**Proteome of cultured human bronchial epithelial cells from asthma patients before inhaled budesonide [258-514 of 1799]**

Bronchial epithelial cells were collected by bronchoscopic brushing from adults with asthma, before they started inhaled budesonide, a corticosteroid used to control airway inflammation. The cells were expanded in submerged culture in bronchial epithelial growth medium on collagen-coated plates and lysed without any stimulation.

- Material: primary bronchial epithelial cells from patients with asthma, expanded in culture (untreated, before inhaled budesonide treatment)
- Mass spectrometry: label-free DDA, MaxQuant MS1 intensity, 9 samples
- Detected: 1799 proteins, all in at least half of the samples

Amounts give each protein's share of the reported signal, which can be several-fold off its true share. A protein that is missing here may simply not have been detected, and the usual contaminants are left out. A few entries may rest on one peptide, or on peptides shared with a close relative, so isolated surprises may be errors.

- LMNB2, Lamin-B2 [0.049%]
- ACTR3, Actin-related protein 3 [0.048%]
- EIF3A, Eukaryotic translation initiation factor 3 subunit A [0.048%]
- PSMD2, 26S proteasome non-ATPase regulatory subunit 2 [0.048%]
- MTHFD1, C-1-tetrahydrofolate synthase, cytoplasmic [0.048%]
- CLTC, Clathrin heavy chain 1 [0.047%]
- ACTN1, Alpha-actinin-1 [0.047%]
- NONO, Non-POU domain-containing octamer-binding protein [0.047%]
- ALDH1A3, Retinaldehyde dehydrogenase 3 [0.046%]
- CDC37, Hsp90 co-chaperone Cdc37 [0.046%]
- RACK1, Small ribosomal subunit protein RACK1 [0.046%]
- VASP, Vasodilator-stimulated phosphoprotein [0.046%]
- CTNNA1, Catenin alpha-1 [0.045%]
- TARS1, Threonine--tRNA ligase 1, cytoplasmic [0.045%]
- STIP1, Stress-induced-phosphoprotein 1 [0.045%]
- HK1, Hexokinase-1 [0.044%]
- RPS6, Small ribosomal subunit protein eS6 [0.043%]
- PYGL, Glycogen phosphorylase, liver form [0.043%]
- CDC42, Cell division control protein 42 homolog [0.043%]
- XRCC6, X-ray repair cross-complementing protein 6 [0.043%]
- RPN1, Dolichyl-diphosphooligosaccharide--protein glycosyltransferase subunit 1 [0.043%]
- TPM1, Tropomyosin alpha-1 chain [0.043%]
- ARCN1, Coatomer subunit delta [0.043%]
- SNX3, Sorting nexin-3 [0.042%]
- EPRS1, Bifunctional glutamate/proline--tRNA ligase [0.042%]
- CKMT1A, Creatine kinase U-type, mitochondrial [0.042%]
- BASP1, Brain acid soluble protein 1 [0.042%]
- KHDRBS1, KH domain-containing, RNA-binding, signal transduction-associated protein 1 [0.042%]
- RPL32, Large ribosomal subunit protein eL32 [0.042%]
- TPD52L2, Tumor protein D54 [0.042%]
- RPL35A, Large ribosomal subunit protein eL33 [0.041%]
- PRDX2, Peroxiredoxin-2 [0.041%]
- STMN2, Stathmin-2 [0.041%]
- RAB7A, Ras-related protein Rab-7a [0.04%]
- PSMA1, Proteasome subunit alpha type-1 [0.04%]
- DST, Dystonin [0.04%]
- EIF4A3, Eukaryotic initiation factor 4A-III [0.04%]
- CTSB, Cathepsin B [0.039%]
- GNAI2, Guanine nucleotide-binding protein G(i) subunit alpha-2 [0.039%]
- YWHAH, 14-3-3 protein eta [0.039%]
- PYGB, Glycogen phosphorylase, brain form [0.038%]
- CSTB, Cystatin-B [0.038%]
- EIF3H, Eukaryotic translation initiation factor 3 subunit H [0.038%]
- RNPS1, RNA-binding protein with serine-rich domain 1 [0.037%]
- HSPH1, Heat shock protein 105 kDa [0.037%]
- COPG1, Coatomer subunit gamma-1 [0.037%]
- RPLP0, Large ribosomal subunit protein uL10 [0.037%]
- MDH1, Malate dehydrogenase, cytoplasmic [0.037%]
- RPS21, Small ribosomal subunit protein eS21 [0.037%]
- SUMO2, Small ubiquitin-related modifier 2 [0.037%]
- RUVBL2, RuvB-like 2 [0.037%]
- HMGCS1, Hydroxymethylglutaryl-CoA synthase, cytoplasmic [0.037%]
- PDIA6, Protein disulfide-isomerase A6 [0.036%]
- PLP2, Proteolipid protein 2 [0.036%]
- RHOC, Rho-related GTP-binding protein RhoC [0.036%]
- RPS15, Small ribosomal subunit protein uS19 [0.036%]
- RANBP1, Ran-specific GTPase-activating protein [0.036%]
- PGD, 6-phosphogluconate dehydrogenase, decarboxylating [0.036%]
- RPL14, Large ribosomal subunit protein eL14 [0.036%]
- PGM1, Phosphoglucomutase-1 [0.036%]
- SRRM2, Serine/arginine repetitive matrix protein 2 [0.035%]
- VDAC2, Non-selective voltage-gated ion channel VDAC2 [0.035%]
- LASP1, LIM and SH3 domain protein 1 [0.035%]
- PDCD6IP, Programmed cell death 6-interacting protein [0.035%]
- ATIC, Bifunctional purine biosynthesis protein ATIC [0.035%]
- SNRPD2, Small nuclear ribonucleoprotein Sm D2 [0.034%]
- MACROH2A1, Core histone macro-H2A.1 [0.034%]
- RAB11A/RAB11B, Ras-related protein Rab-11A [0.034%]
- PRDX3, Thioredoxin-dependent peroxide reductase, mitochondrial [0.034%]
- FH, Fumarate hydratase, mitochondrial [0.034%]
- ST13/ST13P5/ST13P4, Hsc70-interacting protein [0.034%]
- NAP1L4, Nucleosome assembly protein 1-like 4 [0.034%]
- STMN1, Stathmin [0.034%]
- ZNF185, Zinc finger protein 185 [0.033%]
- HYOU1, Hypoxia up-regulated protein 1 [0.033%]
- RPL27A, Large ribosomal subunit protein uL15 [0.033%]
- RPLP2, Large ribosomal subunit protein P2 [0.033%]
- NUDC, Nuclear migration protein nudC [0.033%]
- PPP2R1A, Serine/threonine-protein phosphatase 2A 65 kDa regulatory subunit A alpha isoform [0.033%]
- CALR, Calreticulin [0.032%]
- SHMT2, Serine hydroxymethyltransferase, mitochondrial [0.032%]
- RDX, Radixin [0.032%]
- EEF1B2, Elongation factor 1-beta [0.032%]
- TRIM28, Transcription intermediary factor 1-beta [0.032%]
- UGP2, UTP--glucose-1-phosphate uridylyltransferase [0.032%]
- RPS26/RPS26P11, Small ribosomal subunit protein eS26 [0.032%]
- COTL1, Coactosin-like protein [0.031%]
- SEPTIN2, Septin-2 [0.031%]
- SERPINB5, Serpin B5 [0.031%]
- HMGB1/HMGB1P1, High mobility group protein B1 [0.031%]
- VAT1, Synaptic vesicle membrane protein VAT-1 homolog [0.031%]
- SARG, Specifically androgen-regulated gene protein [0.031%]
- UBE2V1, Ubiquitin-conjugating enzyme E2 variant 1 [0.031%]
- ANXA8/ANXA8L1, Annexin A8 [0.03%]
- LGALS1, Galectin-1 [0.03%]
- ATP1A1/ATP1A3/ATP1A2, Sodium/potassium-transporting ATPase subunit alpha-1 [0.03%]
- JUP, Junction plakoglobin [0.03%]
- ACOT7, Cytosolic acyl coenzyme A thioester hydrolase [0.03%]
- CNN2, Calponin-2 [0.03%]
- DDX17, Probable ATP-dependent RNA helicase DDX17 [0.03%]
- CTTN, Src substrate cortactin [0.03%]
- TGFBI, Transforming growth factor-beta-induced protein ig-h3 [0.03%]
- DDX39B/DDX39A, Spliceosome RNA helicase DDX39B [0.029%]
- HNRNPH1, Heterogeneous nuclear ribonucleoprotein H [0.029%]
- EIF3B, Eukaryotic translation initiation factor 3 subunit B [0.029%]
- ARPC4, Actin-related protein 2/3 complex subunit 4 [0.029%]
- ERP29, Endoplasmic reticulum resident protein 29 [0.029%]
- PCBP2, Poly(rC)-binding protein 2 [0.029%]
- PEBP1, Phosphatidylethanolamine-binding protein 1 [0.029%]
- CBR1, Carbonyl reductase [NADPH] 1 [0.029%]
- NUCKS1, Nuclear ubiquitous casein and cyclin-dependent kinase substrate 1 [0.029%]
- RPL27, Large ribosomal subunit protein eL27 [0.029%]
- PDLIM5, PDZ and LIM domain protein 5 [0.029%]
- IMPDH2, Inosine-5'-monophosphate dehydrogenase 2 [0.029%]
- UBE2N/UBE2NL, Ubiquitin-conjugating enzyme E2 N [0.028%]
- CNDP2, Cytosolic non-specific dipeptidase [0.028%]
- SLC25A3, Solute carrier family 25 member 3 [0.028%]
- TNKS1BP1, 182 kDa tankyrase-1-binding protein [0.028%]
- THBS1, Thrombospondin-1 [0.028%]
- ACTBL2, Beta-actin-like protein 2 [0.028%]
- FN1, Fibronectin [0.028%]
- ITGA3, Integrin alpha-3 [0.028%]
- PSMD7, 26S proteasome non-ATPase regulatory subunit 7 [0.028%]
- DDX5, Probable ATP-dependent RNA helicase DDX5 [0.028%]
- G3BP1, Ras GTPase-activating protein-binding protein 1 [0.027%]
- CTSD, Cathepsin D [0.027%]
- PSMA3, Proteasome subunit alpha type-3 [0.027%]
- SARNP, SAP domain-containing ribonucleoprotein [0.027%]
- ELAVL1, ELAV-like protein 1 [0.027%]
- PSMA6, Proteasome subunit alpha type-6 [0.027%]
- FLII, Protein flightless-1 homolog [0.027%]
- CTNNB1, Catenin beta-1 [0.027%]
- ADRM1, Proteasomal ubiquitin receptor ADRM1 [0.027%]
- G6PD, Glucose-6-phosphate 1-dehydrogenase [0.027%]
- SSB, Lupus La protein [0.026%]
- KHSRP, Far upstream element-binding protein 2 [0.026%]
- RPL23, Large ribosomal subunit protein uL14 [0.026%]
- PSMD11, 26S proteasome non-ATPase regulatory subunit 11 [0.026%]
- RALY, RNA-binding protein Raly [0.026%]
- PRKCSH, Glucosidase 2 subunit beta [0.026%]
- TUBB2A/TUBB2B, Tubulin beta-2A chain [0.026%]
- AARS1, Alanine--tRNA ligase, cytoplasmic [0.026%]
- EIF2S1, Eukaryotic translation initiation factor 2 subunit 1 [0.025%]
- IMMT, MICOS complex subunit MIC60 [0.025%]
- FKBP4, Peptidyl-prolyl cis-trans isomerase FKBP4 [0.025%]
- FKBP1A, Peptidyl-prolyl cis-trans isomerase FKBP1A [0.025%]
- RPS24, Small ribosomal subunit protein eS24 [0.025%]
- RAB1B/RAB1C, Ras-related protein Rab-1B [0.025%]
- HMGB3, High mobility group protein B3 [0.025%]
- PRDX6, Peroxiredoxin-6 [0.025%]
- SEPTIN11, Septin-11 [0.025%]
- SH3GL1, Endophilin-A2 [0.025%]
- ASPH, Aspartyl/asparaginyl beta-hydroxylase [0.024%]
- EIF2S3/EIF2S3B, Eukaryotic translation initiation factor 2 subunit 3 [0.024%]
- DYNC1LI2, Cytoplasmic dynein 1 light intermediate chain 2 [0.024%]
- EIF3C/EIF3CL, Eukaryotic translation initiation factor 3 subunit C [0.024%]
- IPO7, Importin-7 [0.024%]
- KARS1, Lysine--tRNA ligase [0.024%]
- DLST, Dihydrolipoyllysine-residue succinyltransferase component of 2-oxoglutarate dehydrogenase complex, mitochondrial [0.024%]
- HADHB, Trifunctional enzyme subunit beta, mitochondrial [0.024%]
- DIAPH1, Protein diaphanous homolog 1 [0.024%]
- ITGA2, Integrin alpha-2 [0.024%]
- DDX21, Nucleolar RNA helicase 2 [0.024%]
- MYO1B, Unconventional myosin-Ib [0.024%]
- LRRFIP1, Leucine-rich repeat flightless-interacting protein 1 [0.023%]
- PSMB6, Proteasome subunit beta type-6 [0.023%]
- PSMD4, 26S proteasome non-ATPase regulatory subunit 4 [0.023%]
- IDH1, Isocitrate dehydrogenase [NADP] cytoplasmic [0.023%]
- PDCD5, Programmed cell death protein 5 [0.023%]
- RSL1D1, Ribosomal L1 domain-containing protein 1 [0.023%]
- ACAT2, Acetyl-CoA acetyltransferase, cytosolic [0.023%]
- MACF1, Microtubule-actin cross-linking factor 1, isoforms 1/2/3/4/5 [0.023%]
- HADHA, Trifunctional enzyme subunit alpha, mitochondrial [0.023%]
- SERPINB1, Leukocyte elastase inhibitor [0.023%]
- SRP54, Signal recognition particle subunit SRP54 [0.023%]
- PSMC5, 26S proteasome regulatory subunit 8 [0.023%]
- DPYSL2, Dihydropyrimidinase-related protein 2 [0.023%]
- ELOVL1, Very long chain fatty acid elongase 1 [0.023%]
- ETFB, Electron transfer flavoprotein subunit beta [0.023%]
- ANXA7, Annexin A7 [0.023%]
- TPR, Nucleoprotein TPR [0.023%]
- LRPPRC, Leucine-rich PPR motif-containing protein, mitochondrial [0.022%]
- NDRG1, Protein NDRG1 [0.022%]
- HMGN2, Non-histone chromosomal protein HMG-17 [0.022%]
- PSMA2, Proteasome subunit alpha type-2 [0.022%]
- RBM3, RNA-binding protein 3 [0.022%]
- MAPK1, Mitogen-activated protein kinase 1 [0.022%]
- FDFT1, Squalene synthase [0.022%]
- CROCC/CROCCP3, Rootletin [0.022%]
- PSMD1, 26S proteasome non-ATPase regulatory subunit 1 [0.022%]
- HNRNPD, Heterogeneous nuclear ribonucleoprotein D0 [0.022%]
- SERPINH1, Serpin H1 [0.022%]
- BTF3, Transcription factor BTF3 [0.022%]
- RAB6A, Ras-related protein Rab-6A [0.022%]
- ARPC3, Actin-related protein 2/3 complex subunit 3 [0.022%]
- APRT, Adenine phosphoribosyltransferase [0.022%]
- GNB1, Guanine nucleotide-binding protein G(I)/G(S)/G(T) subunit beta-1 [0.022%]
- COX4I1, Cytochrome c oxidase subunit 4 isoform 1, mitochondrial [0.022%]
- GPD2, Glycerol-3-phosphate dehydrogenase, mitochondrial [0.021%]
- NHERF1, Na(+)/H(+) exchange regulatory cofactor NHE-RF1 [0.021%]
- KPNA4, Importin subunit alpha-3 [0.021%]
- SPCS2, Signal peptidase complex subunit 2 [0.021%]
- RPS23, Small ribosomal subunit protein uS12 [0.021%]
- PPP1CB, Serine/threonine-protein phosphatase PP1-beta catalytic subunit [0.021%]
- RAD23B, UV excision repair protein RAD23 homolog B [0.021%]
- H1-3, Histone H1.3 [0.021%]
- KPNA2, Importin subunit alpha-1 [0.021%]
- ATP5MG, ATP synthase F(0) complex subunit g, mitochondrial [0.021%]
- ADH5, Alcohol dehydrogenase class-3 [0.021%]
- RAB5C, Ras-related protein Rab-5C [0.021%]
- AKR1B1, Aldo-keto reductase family 1 member B1 [0.021%]
- PTHLH, Parathyroid hormone-related protein [0.02%]
- SRSF2, Serine/arginine-rich splicing factor 2 [0.02%]
- XRCC5, X-ray repair cross-complementing protein 5 [0.02%]
- SEC61A1/SEC61A2, Protein transport protein Sec61 subunit alpha isoform 1 [0.02%]
- ATP5PB, ATP synthase peripheral stalk subunit b, mitochondrial [0.02%]
- NSFL1C, NSFL1 cofactor p47 [0.02%]
- USO1, General vesicular transport factor p115 [0.02%]
- HMGN1, Non-histone chromosomal protein HMG-14 [0.02%]
- RTN4, Reticulon-4 [0.02%]
- FUBP1, Far upstream element-binding protein 1 [0.02%]
- RARS1, Arginine--tRNA ligase, cytoplasmic [0.02%]
- TNS4, Tensin-4 [0.02%]
- ATP5PO, ATP synthase peripheral stalk subunit OSCP, mitochondrial [0.02%]
- RNH1, Ribonuclease inhibitor [0.02%]
- EHBP1L1, EH domain-binding protein 1-like protein 1 [0.02%]
- COPB2, Coatomer subunit beta' [0.02%]
- ACSL3, Fatty acid CoA ligase Acsl3 [0.02%]
- MTDH, Protein LYRIC [0.02%]
- PXN, Paxillin [0.02%]
- PPL, Periplakin [0.019%]
- RPL5, Large ribosomal subunit protein uL18 [0.019%]
- PRDX5, Peroxiredoxin-5, mitochondrial [0.019%]
- GALNT5, Polypeptide N-acetylgalactosaminyltransferase 5 [0.019%]
- APP, Amyloid-beta precursor protein [0.019%]
- PFDN1, Prefoldin subunit 1 [0.019%]
- ANXA4, Annexin A4 [0.019%]
- BLVRB, Flavin reductase (NADPH) [0.019%]
- CHMP4B, Charged multivesicular body protein 4b [0.019%]
- ATP6V1B2, V-type proton ATPase subunit B, brain isoform [0.019%]
- DDX1, ATP-dependent RNA helicase DDX1 [0.019%]
- JPT2, Jupiter microtubule associated homolog 2 [0.019%]
- DCTN1, Dynactin subunit 1 [0.019%]
- DARS1, Aspartate--tRNA ligase, cytoplasmic [0.019%]
- CSDE1, Cold shock domain-containing protein E1 [0.019%]
- ILF3, Interleukin enhancer-binding factor 3 [0.019%]
- RUVBL1, RuvB-like 1 [0.019%]
- TRIM29, Tripartite motif-containing protein 29 [0.019%]
- SLC25A6/SLC25A4, ADP/ATP translocase 3 [0.018%]
- COPA, Coatomer subunit alpha [0.018%]
- FARSB, Phenylalanine--tRNA ligase beta subunit [0.018%]
- RAP1B/RAP1A/RAP1BL, Ras-related protein Rap-1b [0.018%]
- SNRNP70, U1 small nuclear ribonucleoprotein 70 kDa [0.018%]
- DYNC1I2, Cytoplasmic dynein 1 intermediate chain 2 [0.018%]
- AK2, Adenylate kinase 2, mitochondrial [0.018%]
- GSTO1, Glutathione S-transferase omega-1 [0.018%]
- ACTR1A, Alpha-centractin [0.018%]